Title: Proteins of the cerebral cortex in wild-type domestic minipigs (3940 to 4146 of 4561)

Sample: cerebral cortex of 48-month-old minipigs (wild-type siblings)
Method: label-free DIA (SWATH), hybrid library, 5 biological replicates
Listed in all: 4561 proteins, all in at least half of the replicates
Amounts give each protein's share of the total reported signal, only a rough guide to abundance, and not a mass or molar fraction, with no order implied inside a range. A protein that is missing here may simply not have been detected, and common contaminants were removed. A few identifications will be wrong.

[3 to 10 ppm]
gene	accession	name
A0A287AWY3	A0A287AWY3	
A0A5G2QZ25	A0A5G2QZ25	
A0A8D1X8B2	A0A8D1X8B2	
A0A8W4F7Y1	A0A8W4F7Y1	40S ribosomal protein S2
A0A8W4FEZ7	A0A8W4FEZ7	GBD/FH3 domain-containing protein
A0A8W4FGV4	A0A8W4FGV4	Synemin
A0A8W4FPA2	A0A8W4FPA2	
AACS	A0A5G2QUK6	Acetoacetyl-CoA synthetase
ABCG2	Q8MIB3	Broad substrate specificity ATP-binding cassette transporter ABCG2
ACOX3	A0A287BF51	Acyl-coenzyme A oxidase
ACP6	F1SDC2	Lysophosphatidic acid phosphatase type 6
ADA2	P58780	Adenosine deaminase 2
ADCYAP1R1	I3LEN2	Pituitary adenylate cyclase-activating polypeptide type I receptor
ADGRB3	A0A480ERV6	Adhesion G protein-coupled receptor B3
AP3M1	A0A287AM27	AP-3 complex subunit mu-1
ARHGAP23	A0A287A5N4	Rho GTPase activating protein 23
ARHGAP39	F1RSQ1	Rho GTPase-activating protein 39
ARMH3	F1S8T4	Armadillo like helical domain containing 3
ARRB2	A0A5G2QR25	Beta-arrestin-2
AVEN	A0A287ANF5	Apoptosis and caspase activation inhibitor
BAG2	A0A287AV76	BAG family molecular chaperone regulator 2
BCL2L2	A0A287AW74	Bcl-2-like protein 2
BIN2	I3L7Y9	Bridging integrator 2
BNIP3L	A0A287AJ70	BCL2 interacting protein 3 like
BPNT2	F1RT67	Golgi-resident adenosine 3',5'-bisphosphate 3'-phosphatase
C1QL3	F2Z5D5	Complement C1q like 3
CACNG3	A0A287AXU2	Voltage-dependent calcium channel gamma-3 subunit
CACNG8	F1RNJ2	Voltage-dependent calcium channel gamma-8 subunit
CCDC25	A0A4X1VBD7	Coiled-coil domain-containing protein 25
CCDC51	F1SKM5	Coiled-coil domain containing 51
CDC37L1	F1SK44	Hsp90 co-chaperone Cdc37-like 1
CDK17	A0A5G2RNH1	cyclin-dependent kinase
CENPV	A0A5G2R844	Centromere protein V
CHMP2B	A0A287A1F6	Charged multivesicular body protein 2B
CHP1	A0A4X1UW95	Calcineurin like EF-hand protein 1
CHTOP	F8J1Q2	C1orf77 protein
CHUK	F1S8V5	Inhibitor of nuclear factor kappa-B kinase subunit alpha
CLCN3	A0A8W4FNG2	Chloride channel protein
COL1A1	A0A287A1S6	Collagen alpha-1(I) chain preproprotein
COMTD1	A0A287A5M5	Catechol O-methyltransferase domain-containing protein 1
COQ10B	A0A8D1P741	Coenzyme Q-binding protein COQ10 homolog B, mitochondrial
CYS1	A0A8W4FJ15	Cystin 1
DOCK7	A0A5G2R550	Dedicator of cytokinesis 7
DOHH	F1S8E6	Deoxyhypusine hydroxylase
DRG1	F1RPB7	Developmentally-regulated GTP-binding protein 1
DUSP15	F1S5P8	Dual specificity protein phosphatase 15
DYNLT3	I3LUI9	Dynein light chain Tctex-type 3
DYSF	A0A5G2QU72	Dysferlin
EIF4EBP2	A0A5G2QUT3	Eukaryotic translation initiation factor 4E binding protein 2
ELFN2	F1SKL4	Extracellular leucine rich repeat and fibronectin type III domain containing 2
ENTPD3	I3LH47	apyrase
EPHA7	A0A287BAJ5	Ephrin type-A receptor 7
ERLEC1	A0A287B0P2	Endoplasmic reticulum lectin
EXOSC6	F1S435	Exosome complex component MTR3
F1RY70	F1RY70	Large ribosomal subunit protein bL21m
FBXO21	A0A480VVI3	F-box only protein 21
FDX1	P00258	Adrenodoxin, mitochondrial
FGFR1OP2	A0A4X1VJ49	FGFR1 onco partner 2
FHIP1B	A0A5K1VS40	FHF complex subunit HOOK-interacting protein 1B
FMR1	K7GSF4	Fragile X messenger ribonucleoprotein 1
FUBP3	A0A5G2QHD9	Far upstream element binding protein 3
GABRB3	A0A287BK82	Gamma-aminobutyric acid type A receptor subunit beta3
gag	A8NBY5	Gag
GLB1	I3LGI9	Beta-galactosidase
GLYR1	A0A287A4T8	Cytokine-like nuclear factor N-PAC
GOLM2	A0A5G2R207	Protein GOLM2
GON7	P0C8B5	EKC/KEOPS complex subunit GON7
GPRASP2	F1RYE7	G protein-coupled receptor associated sorting protein 2
GRIN1	A0A287B0D3	Glutamate receptor
GSKIP	A0A481B832	GSK3-beta interaction protein
H2AZ2	A0A5G2R318	Histone H2A
HCN2	A0A287ARN0	Hyperpolarization activated cyclic nucleotide gated potassium and sodium channel 2
HDAC2	F1RZK8	Histone deacetylase 2
HDDC3	F1RMH8	Guanosine-3',5'-bis(diphosphate) 3'-pyrophosphohydrolase MESH1
HECTD1	F1SHF6	E3 ubiquitin-protein ligase
HOGA1	F1S8X9	4-hydroxy-2-oxoglutarate aldolase, mitochondrial
HTATSF1	I3LC46	17S U2 SnRNP complex component HTATSF1
HTRA1	A0A5G2QK35	HtrA serine peptidase 1
INPP5F	F1S414	Inositol polyphosphate-5-phosphatase F
IPO4	A0A5G2R394	Importin 4
ITCH	A0A8D1VEE4	E3 ubiquitin-protein ligase
ITPKB	A0A287BCW8	Inositol-trisphosphate 3-kinase B
KCNIP4	A0A8D1VCQ5	Kv channel-interacting protein 4
KCNQ2	A0A286ZS06	Potassium voltage-gated channel subfamily Q member 2
KLHL11	M3UZA2	Kelch-like protein 11
LAMC1	F1S663	Laminin subunit gamma-1
LARS2	A0A5G2R8T0	leucine--tRNA ligase
LIPA	A0A287AN93	Lipase
LMBRD2	A0A287ASB0	LMBR1 domain containing 2
LMCD1	Q5PXT2	LIM and cysteine-rich domains protein 1
LOC100153925	F1RK97	Mitotic-spindle organizing protein 2A isoform X4
LOC641352	I3LKS4	Caspase-14
LRRC14	F1RSP8	Leucine-rich repeat-containing protein 14
LSM5	A0A4X1SQM6	U6 snRNA-associated Sm-like protein LSm5
LZTS3	A0A287AF03	Leucine zipper tumor suppressor family member 3
M6PR	A0A480WYK9	Cation-dependent mannose-6-phosphate receptor
MAIP1	A0A286ZYM2	Matrix AAA peptidase interacting protein 1
MAP4K3	A0A480QIV1	Mitogen-activated protein kinase kinase kinase kinase
MARK4	A0A287BEB6	MAP/microtubule affinity-regulating kinase 4
MARS2	A0A286ZYY0	Methionine--tRNA ligase, mitochondrial
MICU1	A0A286ZLA2	Calcium uptake protein 1, mitochondrial
MINPP1	F1SCZ6	Multiple inositol polyphosphate phosphatase 1
MMAA	F1RS52	Metabolism of cobalamin associated A
MRPL28	A0A286ZTW8	Large ribosomal subunit protein bL28m
MRPL30	A0A4X1W4F3	Large ribosomal subunit protein uL30m
MRPL43	A0A5G2QI11	Large ribosomal subunit protein mL43
MRPL44	F1SR64	Large ribosomal subunit protein mL44
MRPL49	A0A287A0K2	Large ribosomal subunit protein mL49
MRPS18B	Q767K8	Small ribosomal subunit protein mS40
MTA2	A0A8W4FG05	Metastasis associated 1 family member 2
MTHFD1L	A0A287ATN5	Monofunctional C1-tetrahydrofolate synthase, mitochondrial
MTHFS	A0A287BMU8	5-formyltetrahydrofolate cyclo-ligase
NAA35	F1S4I0	N-alpha-acetyltransferase 35, NatC auxiliary subunit
NECAP2	F1SUS2	Adaptin ear-binding coat-associated protein 2 isoform 1
NKD2	A0A8W4F925	Protein naked cuticle homolog
NLGN1	A0A4X1V8F8	Neuroligin 1
NRDC	A0A287AAA2	Nardilysin
NSMF	A0A287AX72	NMDA receptor synaptonuclear signaling and neuronal migration factor
NUFIP2	F1RN89	Nuclear FMR1 interacting protein 2
NUP35	A0A480QBL1	Nucleoporin NUP53
OLFM3	F1S570	Olfactomedin 3
OSBPL9	I3LEQ0	Oxysterol-binding protein
OSTC	A0A4X1UWE1	Oligosaccharyltransferase complex subunit
PABPC1L2A	A0A4X1SFU0	Poly(A) binding protein cytoplasmic 1 like 2A
PALMD	Q2MJV9	Palmdelphin
PAPSS2	A0A8W4FHX2	3'-phosphoadenosine 5'-phosphosulfate synthase 2
PDE4D	A0A4X1UWS6	Phosphodiesterase
PENK	A0A4X1SRN8	Proenkephalin-A
PGBD5	A0A287BDC3	PiggyBac transposable element derived 5
PHACTR2	A0A481CKM4	Phosphatase and actin regulator
PHKG1	A0A024BTL2	phosphorylase kinase
PHLDB1	I3LI25	Pleckstrin homology-like domain family B member 1
PIKFYVE	A0A287BD34	1-phosphatidylinositol 3-phosphate 5-kinase
PLEKHA6	A0A5G2RE29	Pleckstrin homology domain containing A6
PNN	A0A4X1SUV4	Pinin
POLR2I	P60899	DNA-directed RNA polymerase II subunit RPB9
PPM1G	A0A287BJ42	Protein phosphatase 1G
PPP6R1	F1RMN3	Protein phosphatase 6 regulatory subunit 1
PRPF6	A0A287ATC4	Pre-mRNA-processing factor 6
PSMG2	A0A286ZXX4	Proteasome assembly chaperone 2
PTDSS2	A0A287A041	Phosphatidylserine synthase
PTN	P79281	Pleiotrophin
PTS	F1SM93	6-pyruvoyl tetrahydrobiopterin synthase
R3HCC1	A0A287BM77	R3H domain and coiled-coil containing 1
RAB24	A0A5G2QWM5	RAB24, member RAS onco family
RAB28	A0A4X1SFW8	Ras-related protein Rab-28
RABEPK	A0A287BR94	Rab9 effector protein with kelch motifs
RAP2C	I3LH60	Ras-related protein Rap-2
RAPGEF1	F1S0W0	CRK SH3-binding GNRP
RASAL2	A0A8D1YF92	RAS protein activator like 2
RBM12	I3LLW0	RNA-binding protein 12
RELL2	A0A8D0RWH8	RELT like 2
RFK	A0A287AGZ9	Riboflavin kinase
RHCG	Q19KI0	Ammonium transporter Rh type C
RMND1	A0A287AVV0	Required for meiotic nuclear division 1 homolog
RNF170	A0A287BG35	E3 ubiquitin-protein ligase RNF170
RNF7	I3LR41	Ring finger protein 7
RPRD1B	A0A4X1TKC4	Regulation of nuclear pre-mRNA domain-containing protein
RPS6KA3	A0A287A3K5	Ribosomal protein S6 kinase
SCAMP4	F1SDH4	Secretory carrier-associated membrane protein
SDF2	F1RNB1	Stromal cell-derived factor 2
SEC23B	F1SBH2	Protein transport protein SEC23
SEC61A2	A0A287AUZ6	SEC61 translocon subunit alpha 2
SELENOF	A1Z623	Selenoprotein F
SERHL2	A0A286ZYD0	Serine hydrolase like 2
SERINC1	A0A8D1NSB5	Serine incorporator 1
SHC3	A0A287BEY5	SHC adaptor protein 3
SIAE	F1S7B2	Sialate O-acetylesterase
SLC12A6	F2Z5K1	Solute carrier family 12 member 6
SLC15A2	A0A4X1TBF2	Solute carrier family 15 member 2
SLC16A2	I3LJG4	Monocarboxylate transporter 8
SLC38A1	A0A8W4FHX0	Solute carrier family 38 member 1
SMAD3	P84024	Mothers against decapentaplegic homolog 3
SMPD3	A0A287AXH1	Sphingomyelin phosphodiesterase 3
SNX32	A0A287AWP2	Sorting nexin
SPATS2L	A0A5G2QPA2	SPATS2-like protein isoform d
SPRYD7	F1RK24	SPRY domain-containing protein 7
STX18	A0A4X1SI81	Syntaxin-18
SURF4	A0A287ASN8	Surfeit locus protein 4
TAOK2	A0A287ATS3	Serine/threonine-protein kinase TAO2
TAPBP	A0A8D1NLX3	Tapasin
TARS2	A0A480WLU7	Threonine--tRNA ligase, mitochondrial
TBC1D5	A0A5G2QJK6	TBC1 domain family member 5
TDRP	A0A5G2QJZ6	Testis development related protein
TENM4	A0A8W4F875	Teneurin-4
TM7SF2	A0A480QTI0	Delta(14)-sterol reductase TM7SF2
TM9SF3	F1SBF9	Transmembrane 9 superfamily member
TMCO1	C5HGF3	Calcium load-activated calcium channel
TNFAIP8L3	A0A4X1SWX3	TNF alpha induced protein 8 like 3
TOR1AIP1	A0A287B642	Torsin-1A-interacting protein 1
TRIAP1	A0A287A1E1	TP53 regulated inhibitor of apoptosis 1
TUBGCP2	A0A480VJI0	Gamma-tubulin complex component
UAP1	A0A480KKH4	UDP-N-acetylhexosamine pyrophosphorylase
UBTD2	I3LIF4	Ubiquitin domain containing 2
UBXN2B	A0A480M6U1	UBX domain-containing protein 2B
UBXN7	I3LQY9	UBX domain-containing protein 7
UEVLD	A0A4X1T5Q2	UEV and lactate/malate dehyrogenase domains
URM1	A0A287ARV5	Ubiquitin-related modifier 1
VAMP7	A0A287AF51	Vesicle associated membrane protein 7
VARS2	Q767M3	Valine--tRNA ligase, mitochondrial
VPS37A	A0A4X1TW46	Vacuolar protein sorting-associated protein 37A
WDR81	M3VHA7	WD repeat-containing protein 81
YJEFN3	A0A4X1U4J8	YjeF N-terminal domain-containing protein 3
YOD1	A0A287AKB2	Ubiquitin thioesterase OTU
ZFAND5	A4U9C9	Zinc finger AN1-type containing 5
ZNF326	A0A8W4FJC7	DBIRD complex subunit ZNF326
ZYG11B	F1S6I1	Protein zyg-11 homolog B